## Caenorhabditis elegans nduf-6, Probable NADH dehydrogenase [ubiquinone] iron-sulfur protein 6, mitochondrial

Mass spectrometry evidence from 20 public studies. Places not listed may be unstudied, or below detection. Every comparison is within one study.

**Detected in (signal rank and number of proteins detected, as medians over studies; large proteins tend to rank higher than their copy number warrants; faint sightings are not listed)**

L4 larva | #880 of 3800 (2 studies, 810 to 940)
whole organism | #1000 of 3800 (5 studies, 510 to 2000)
whole body | #1300 of 5100 (7 studies, 660 to 2600)
whole animal | #1300 of 5200 (2 studies, 690 to 1900)
gravid adult | #1200 of 3400 (1 study)
adult worm | #930 of 2100 (1 study)
dauer larva | #1200 of 3100 (1 study)
larva | #1300 of 3300 (1 study)
young adult | #3400 of 5400 (1 study)

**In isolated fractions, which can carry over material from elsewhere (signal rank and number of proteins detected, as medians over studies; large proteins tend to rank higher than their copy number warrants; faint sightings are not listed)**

whole animal, polysomes | #400 of 2900 (1 study)
L4 larva, mitochondria | #1000 of 5900 (1 study)

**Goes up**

daf-2(e1370) vs wild type, both at day 15 of adulthood, in whole adult C. elegans worms: 3.5× (n=4)

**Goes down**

day 15 vs day 1 of adulthood, wild type, in whole adult C. elegans worms: 2.9× (n=4)